Title: Human iPSCs at day 3 of NEUROG3-induced neuronal differentiation compared with uninduced cells [1-197 of 1384]

A human iPSC line with a doxycycline-inducible neurogenin-3 (NEUROG3) transgene was induced for three days and compared with uninduced cells. Neurogenin-3 is a proneural bHLH transcription factor whose forced expression converts stem cells into neurons within days. Medium was unchanged apart from doxycycline.

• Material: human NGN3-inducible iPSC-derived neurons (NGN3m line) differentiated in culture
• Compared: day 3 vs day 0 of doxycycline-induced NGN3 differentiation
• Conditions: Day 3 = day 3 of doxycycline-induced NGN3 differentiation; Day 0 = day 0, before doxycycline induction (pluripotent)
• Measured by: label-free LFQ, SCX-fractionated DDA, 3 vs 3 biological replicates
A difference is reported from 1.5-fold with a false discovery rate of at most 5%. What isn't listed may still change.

Of 4461 proteins compared, 668 were higher and 716 lower in “Day 3” than in “Day 0”.

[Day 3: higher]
symbol	name	fold	same_direction_in
NEFM	Neurofilament medium polypeptide	130×	3/3
TAGLN3	Transgelin-3	62×	3/3
MAP1A	Microtubule-associated protein 1A	46×	3/3
PLOD2	Procollagen-lysine,2-oxoglutarate 5-dioxygenase 2	41×	3/3
GATM	Glycine amidinotransferase, mitochondrial	29×	3/3
HOMER3	Homer protein homolog 3	28×	3/3
PDCD4	Programmed cell death protein 4	24×	3/3
DPYSL4	Dihydropyrimidinase-related protein 4	20×	3/3
AHNAK	Neuroblast differentiation-associated protein AHNAK	16×	3/3
MICAL1	[F-actin]-monooxygenase MICAL1	15×	3/3
DPYSL5	Dihydropyrimidinase-related protein 5	15×	3/3
FLNC	Filamin-C	15×	3/3
L1CAM	Neural cell adhesion molecule L1	14×	3/3
SPTBN2	Spectrin beta chain, non-erythrocytic 2	14×	3/3
ACSF2	Medium-chain acyl-CoA ligase ACSF2, mitochondrial	13×	3/3
NEO1	Neogenin	13×	3/3
EPB41L3	Erythrocyte membrane protein band 4.1 like 3	13×	3/3
COL6A1	Collagen alpha-1(VI) chain	11×	3/3
TP53I11	Tumor protein p53-inducible protein 11	11×	3/3
ELAVL2	ELAV-like protein	10×	3/3
RGS10	Regulator of G-protein signaling 10	8.9×	3/3
SACS	Sacsin	7.6×	3/3
NEDD4L	E3 ubiquitin-protein ligase NEDD4-like	7.6×	3/3
RBP1	Retinol-binding protein 1	7.5×	3/3
TERF2IP	Telomeric repeat-binding factor 2-interacting protein 1	7×	3/3
MAP1B	Microtubule-associated protein 1B	6.7×	3/3
TUBB3	Tubulin beta-3 chain	6.7×	3/3
ATM	Serine-protein kinase ATM	6.6×	3/3
SUN1	SUN domain-containing protein 1	6.6×	3/3
ARMCX3	Armadillo repeat-containing X-linked protein 3	6.4×	3/3
FBXO22	F-box only protein 22	6.2×	3/3
CDH2	Cadherin-2	6.1×	3/3
STXBP1	Syntaxin-binding protein 1	6.1×	3/3
NUMBL	Numb-like protein	6.1×	3/3
HSPA2	Heat shock-related 70 kDa protein 2	6×	3/3
ANP32B	Acidic leucine-rich nuclear phosphoprotein 32 family member B	5.7×	3/3
GNS	N-acetylglucosamine-6-sulfatase	5.6×	3/3
MPRIP	Myosin phosphatase Rho-interacting protein	5.4×	3/3
ZNF618	Zinc finger protein 618	5.2×	3/3
LGALS1	Galectin-1	5.2×	3/3
PBK	Lymphokine-activated killer T-cell-originated protein kinase	5.2×	3/3
HMGB2	High mobility group protein B2	5.2×	3/3
AKR1B1	Aldo-keto reductase family 1 member B1	5.2×	3/3
BASP1	Brain acid soluble protein 1	5.2×	3/3
NIPSNAP3A	Protein NipSnap homolog 3A	5×	3/3
FMNL2	Formin-like protein 2	4.9×	3/3
CAMKV	CaM kinase-like vesicle-associated protein	4.9×	3/3
SLC25A22	Mitochondrial glutamate carrier 1	4.9×	3/3
FABP3	Fatty acid-binding protein, heart	4.8×	3/3

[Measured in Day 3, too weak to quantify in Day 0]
symbol	protein_name	replicates_detected
H3C1	Histone H3.1	3/3
H3C15	Histone H3.2	3/3
SUSD2	Sushi domain-containing protein 2	3/3
NEUROG3	Neurogenin-3	3/3
NCALD	Neurocalcin-delta	3/3
S100A1	Protein S100-A1	3/3
PDZRN3	E3 ubiquitin-protein ligase PDZRN3	3/3
H2AC20/H2AC18	Histone H2A type 2-C	3/3
PPP1R14A	Protein phosphatase 1 regulatory subunit 14A	3/3
NEFL	Neurofilament light polypeptide	3/3
ACBD5	Acyl-CoA-binding domain-containing protein 5	3/3
PPP1R17	Protein phosphatase 1 regulatory subunit 17	3/3
GLIPR2	Golgi-associated plant pathogenesis-related protein 1	3/3
CBFA2T2	Protein CBFA2T2	3/3
VAMP2	Vesicle-associated membrane protein 2	3/3
ELAVL3	ELAV-like protein 3	3/3
PCBP4	Poly(rC)-binding protein 4	3/3
EIF1B	Eukaryotic translation initiation factor 1b	3/3
ITGA9	Integrin alpha-9	3/3
SELENOM	Selenoprotein M	3/3
S100A6	Protein S100-A6	3/3
DCX	Doublecortin	3/3
PDLIM4	PDZ and LIM domain protein 4	3/3
KCTD12	BTB/POZ domain-containing protein KCTD12	3/3
BTBD17	BTB/POZ domain-containing protein 17	3/3
CPLX1	Complexin-1	3/3
PDCD6	Programmed cell death protein 6	3/3
FIGNL2	Fidgetin-like protein 2	3/3
MOB3A	MOB kinase activator 3A	3/3
CADM3	Cell adhesion molecule 3	3/3
UNC45B	Protein unc-45 homolog B	3/3
PHC2	Polyhomeotic-like protein 2	3/3
REM2	GTP-binding protein REM 2	3/3
C17orf75	Protein Njmu-R1	3/3
MYL4	Myosin light chain 4	3/3
ERCC2	General transcription and DNA repair factor IIH helicase subunit XPD	3/3
COL1A1	Collagen alpha-1(I) chain	3/3
ISL1	Insulin gene enhancer protein ISL-1	3/3
RAB3D	Ras-related protein Rab-3D	3/3
CADM1	Cell adhesion molecule 1	3/3
NPR2	Atrial natriuretic peptide receptor 2	3/3
RB1	Retinoblastoma-associated protein	3/3
RAI1	Retinoic acid-induced protein 1	3/3
P4HA2	Prolyl 4-hydroxylase subunit alpha-2	3/3
AFAP1	Actin filament-associated protein 1	3/3
NT5DC2	5'-nucleotidase domain-containing protein 2	3/3
GMIP	GEM-interacting protein	3/3
GKAP1	G kinase-anchoring protein 1	3/3
EBF2	Transcription factor COE2	3/3
WASHC3	WASH complex subunit 3	3/3

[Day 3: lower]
gene	protein_name	fold	same_direction_in
EPCAM	Epithelial cell adhesion molecule	26×	3/3
CGN	Cingulin	21×	3/3
ALCAM	CD166 antigen	18×	2/2
PODXL	Podocalyxin	16×	3/3
DNMT3B	DNA (cytosine-5)-methyltransferase 3B	15×	3/3
L1TD1	LINE-1 type transposase domain-containing protein 1	14×	3/3
DSG2	Desmoglein-2	13×	3/3
MFGE8	Lactadherin	12×	2/2
SALL2	Sal-like protein 2	9.8×	3/3
CDH1	Cadherin-1	8.6×	3/3
GJA1	Gap junction alpha-1 protein	8.5×	2/2
DYSF	Dysferlin	8.4×	2/2
JARID2	Protein Jumonji	7.9×	3/3
F11R	Junctional adhesion molecule A	7.9×	2/2
SLC7A3	Cationic amino acid transporter 3	7.4×	2/2
BCAM	Basal cell adhesion molecule	7.3×	2/2
DSP	Desmoplakin	7.3×	3/3
TAGLN	Transgelin	7.1×	3/3
EPPK1	Epiplakin	6.7×	3/3
GFPT2	Glutamine--fructose-6-phosphate aminotransferase [isomerizing] 2	6.5×	2/2
UNG	Uracil-DNA glycosylase	6.1×	2/2
TK1	Thymidine kinase, cytosolic	6.1×	3/3
IQGAP2	Ras GTPase-activating-like protein IQGAP2	6×	3/3
FLNB	Filamin-B	5.5×	3/3
VIL1	Villin-1	5.2×	2/2
ERBB2	Receptor tyrosine-protein kinase erbB-2	5.1×	3/3
CENPQ	Centromere protein Q	5×	3/3
PYCARD	Apoptosis-associated speck-like protein containing a CARD	5×	3/3
PAWR	PRKC apoptosis WT1 regulator protein	4.9×	3/3
ALPL	Alkaline phosphatase, tissue-nonspecific isozyme	4.9×	3/3
POLR3G	DNA-directed RNA polymerase III subunit RPC7	4.8×	3/3
HMOX1	Heme oxygenase 1	4.8×	3/3
GNG2	Guanine nucleotide-binding protein G(I)/G(S)/G(O) subunit gamma-2	4.7×	2/2
FSTL1	Follistatin-related protein 1	4.6×	3/3
ANXA1	Annexin A1	4.6×	2/2
SPATS2L	SPATS2-like protein	4.6×	3/3
CNN2	Calponin-2	4.4×	3/3
FLNA	Filamin-A	4.4×	3/3
CYP2S1	Cytochrome P450 2S1	4.4×	3/3
ANK3	Ankyrin-3	4.3×	3/3
SORL1	Sortilin-related receptor	4.3×	3/3
SPART	Spartin	4.2×	2/2
SQSTM1	Sequestosome-1	4.1×	3/3
DPYSL3	Dihydropyrimidinase-related protein 3	4.1×	3/3
LGALS3BP	Galectin-3-binding protein	4.1×	2/2
ARRB1	Beta-arrestin-1	4×	3/3
SALL4	Sal-like protein 4	4×	3/3
TACC3	Transforming acidic coiled-coil-containing protein 3	3.9×	3/3
RBPMS	RNA-binding protein with multiple splicing	3.9×	3/3

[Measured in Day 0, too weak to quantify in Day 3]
gene_name	protein	replicates_detected
SLC38A2	Sodium-coupled neutral amino acid symporter 2	3/3
SLC39A14	Metal cation symporter ZIP14	3/3
CDO1	Cysteine dioxygenase type 1	3/3
VRTN	Vertnin	3/3
PCDH1	Protocadherin-1	3/3
ESRP1	Epithelial splicing regulatory protein 1	3/3
PTPN14	Tyrosine-protein phosphatase non-receptor type 14	3/3
ITGA6	Integrin alpha-6	3/3
RAB43	Ras-related protein Rab-43	3/3
CNKSR2	Connector enhancer of kinase suppressor of ras 2	3/3
VAT1L	Synaptic vesicle membrane protein VAT-1 homolog-like	3/3
OCLN	Occludin	3/3
CDCA7L	Cell division cycle-associated 7-like protein	3/3
SMPDL3B	Acid sphingomyelinase-like phosphodiesterase 3b	3/3
CD200	OX-2 membrane glycoprotein	3/3
RBPMS2	RNA-binding protein with multiple splicing 2	3/3
ITGB5	Integrin beta-5	3/3
NDUFA3	NADH dehydrogenase [ubiquinone] 1 alpha subcomplex subunit 3	3/3
ZNF483	Zinc finger protein 483	3/3
PLCH1	1-phosphatidylinositol 4,5-bisphosphate phosphodiesterase eta-1	3/3
PRKCA	Protein kinase C alpha type	3/3
FKBP11	Peptidyl-prolyl cis-trans isomerase FKBP11	3/3
ITM2C	Integral membrane protein 2C	3/3
LSR	Lipolysis-stimulated lipoprotein receptor	3/3
SPINT1	Kunitz-type protease inhibitor 1	3/3
PLEKHG3	Pleckstrin homology domain-containing family G member 3	3/3
KLHL7	Kelch-like protein 7	3/3
ZSCAN10	Zinc finger and SCAN domain-containing protein 10	3/3
SFRP1	Secreted frizzled-related protein 1	3/3
ROR1	Inactive tyrosine-protein kinase transmembrane receptor ROR1	3/3
PTPRZ1	Receptor-type tyrosine-protein phosphatase zeta	3/3
TRIM5	Tripartite motif-containing protein 5	3/3
LGALSL	Galectin-related protein	3/3
CNN1	Calponin-1	3/3
CDH3	Cadherin-3	3/3
FOXO1	Forkhead box protein O1	3/3
AR	Androgen receptor	3/3
UGT8	2-hydroxyacylsphingosine 1-beta-galactosyltransferase	3/3
PRKAR1B	cAMP-dependent protein kinase type I-beta regulatory subunit	3/3
H1-1	Histone H1.1	3/3
EPHA1	Ephrin type-A receptor 1	3/3
SLC20A1	Sodium-dependent phosphate transporter 1	3/3
SYT2	Synaptotagmin-2	3/3
OSBPL10	Oxysterol-binding protein-related protein 10	3/3
ARHGAP8	Rho GTPase-activating protein 8	3/3
SEC62	Translocation protein SEC62	3/3
SFXN2	Sideroflexin-2	3/3
CEP135	Centrosomal protein of 135 kDa	3/3
TFDP1	Transcription factor Dp-1	3/3

Neuronal cytoskeleton and axon-guidance proteins rise strongly, among them NEFM, MAP1A, DPYSL4, DPYSL5, L1CAM, TUBB3 and NEFL. Proteins of the pluripotent epithelial state fall or drop out of detection, including EPCAM, cingulin, CDH1, L1TD1, DNMT3B and occludin. The cells derive from a single transgenic clone, so some clone-specific features cannot be excluded.